Rattus norvegicus Glrx3, Glutaredoxin-3

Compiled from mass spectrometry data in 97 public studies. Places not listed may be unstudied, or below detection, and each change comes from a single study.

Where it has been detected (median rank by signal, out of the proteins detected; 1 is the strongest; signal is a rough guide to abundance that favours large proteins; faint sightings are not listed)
  spermatids: rank 130 of 4200 (1 study)
  spermatocytes: rank 170 of 4300 (1 study)
  testis: rank 200 of 3000 (4 studies, 130 to 240)
  heart primordium: rank 340 of 7200 (1 study)
  INS-1 832/13 cells: rank 260 of 3200 (1 study)
  cortical neurons: rank 270 of 3300 (2 studies)
  RCS cells: rank 290 of 3400 (1 study)
  primitive heart tube: rank 450 of 7100 (1 study)
  INS-1 cells: rank 400 of 5000 (1 study)
  PC12 cells: rank 350 of 3600 (3 studies, 320 to 570)
  INS-1E cells: rank 510 of 6300 (2 studies, 400 to 610)
  cerebellar white matter: rank 490 of 4900 (1 study)
  cultured neuronal cells: rank 630 of 6300 (1 study)
  right atrium: rank 610 of 5700 (1 study)
  NR8383 cells: rank 490 of 3700 (2 studies, 370 to 610)
  left atrium: rank 620 of 5600 (1 study)
  spleen: rank 480 of 2600 (1 study)
  trigeminal ganglion: rank 690 of 4800 (1 study)
  NR8383 macrophages: rank 360 of 1300 (1 study)
  right ventricle: rank 760 of 5300 (1 study)
  oligodendrocyte precursor cells: rank 610 of 3400 (1 study)
  cardiac fibroblasts: rank 550 of 2800 (1 study)
  thymus: rank 670 of 3800 (1 study)
  left ventricle: rank 800 of 5400 (1 study)
  cardiomyocytes: rank 650 of 3500 (4 studies, 550 to 840)
  ovary: rank 560 of 2400 (1 study)
  Sertoli cells: rank 760 of 4400 (1 study)
  skeletal muscle: rank 580 of 2600 (2 studies, 400 to 760)
  cerebellum molecular layer: rank 840 of 5100 (1 study)
  neurointermediate lobe of pituitary: rank 1000 of 7400 (2 studies, 960 to 1100)
  heart ventricle: rank 580 of 2100 (1 study)
  C6 cells: rank 410 of 1100 (2 studies, 400 to 420)
  muscle: rank 500 of 1400 (1 study)
  cardiomyocyte-neuron co-culture: rank 670 of 2500 (1 study)
  spinal cord: rank 1000 of 5500 (4 studies, 700 to 1500)
  urine: rank 640 of 1900 (1 study)
  kidney: rank 970 of 4000 (6 studies, 690 to 1300)
  bone marrow mesenchymal stromal cells: rank 1300 of 7300 (1 study)
  lung: rank 1100 of 5100 (3 studies, 820 to 1500)
  astrocytes: rank 730 of 2200 (2 studies, 520 to 940)
  primary hepatocytes: rank 750 of 2200 (1 study)
  heart left ventricle: rank 940 of 3300 (4 studies, 590 to 1000)
  liver microtissues: rank 480 of 880 (1 study)
  liver: rank 950 of 3300 (13 studies, middle half 870 to 1300)
  submandibular gland: rank 1100 of 4700 (1 study)
  heart: rank 1100 of 4100 (10 studies, middle half 620 to 1300)
  spinal dorsal horn: rank 700 of 1700 (1 study)
  lateral septum: rank 1100 of 3800 (1 study)
  hippocampus: rank 1200 of 4600 (8 studies, middle half 1200 to 1900)
  brain: rank 1100 of 3200 (9 studies, middle half 760 to 1300)
  plantaris muscle: rank 670 of 1100 (1 study)
  cerebrospinal fluid: rank 640 of 990 (1 study)
  R28 cells: rank 1400 of 4200 (1 study)
  cerebral cortex: rank 1400 of 3900 (1 study)
  kidney tubules: rank 1700 of 5900 (1 study)
  atrial cardiomyocytes: rank 1500 of 4400 (1 study)
  cochlea: rank 1100 of 2000 (1 study)
  prostate: rank 1500 of 3900 (1 study)
  medial amygdala: rank 1700 of 4500 (1 study)
  nucleus accumbens: rank 2000 of 5900 (2 studies, 1700 to 2300)
  frontal cortex: rank 2000 of 5800 (2 studies, 1600 to 2400)
  neocortex: rank 1500 of 3300 (1 study)
  glomerulus: rank 2200 of 6200 (1 study)
  visual cortex: rank 1200 of 1900 (1 study)
  colon: rank 1200 of 1800 (1 study)
  medial prefrontal cortex: rank 2100 of 4500 (1 study)

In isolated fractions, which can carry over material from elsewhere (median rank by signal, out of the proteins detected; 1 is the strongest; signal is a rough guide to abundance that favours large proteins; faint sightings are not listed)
  INS-1E cells, cytoplasm: rank 170 of 6800 (1 study)
  cultured neuronal cells, culture medium: rank 560 of 2900 (1 study)
  PC12 cells, culture medium: rank 530 of 1900 (1 study)
  hippocampus, synaptoneurosomes: rank 780 of 3800 (1 study)
  L6 myoblasts, membranes: rank 1700 of 6200 (1 study)

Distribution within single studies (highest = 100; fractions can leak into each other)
  testis 100, skeletal muscle 41, heart 29, spleen 27, down to lung 14
  testis 100, skeletal muscle 30, kidney 24, lung 18
  testis 100, kidney 31, brain 30, liver 25
  fractions of INS-1E cells: cytoplasm 100, whole 38, nucleus 1, membranes 1

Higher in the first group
  7-day myotubes vs undifferentiated myoblasts [membrane-enriched fraction of rat L6 myoblast cell line differentiated into myotubes]: 1.5× (n=3)

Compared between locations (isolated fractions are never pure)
  cytoplasm vs total lysate [Rattus norvegicus INS-1E cells]: 2.1× higher (n=3)
  membrane fraction vs total lysate [Rattus norvegicus INS-1E cells]: 50× lower (n=3)
  nucleus vs total lysate [Rattus norvegicus INS-1E cells]: 29× lower (n=3)
  skeletal muscle vs liver, both fresh frozen [Rattus norvegicus]: 1.7× higher (n=4)
  testis vs liver, both fresh frozen [Rattus norvegicus]: 5.4× higher (n=4)
  testis vs kidney [Rattus norvegicus]: 4.3× higher (n=4)
  testis vs liver [Rattus norvegicus]: 3.4× higher (n=3)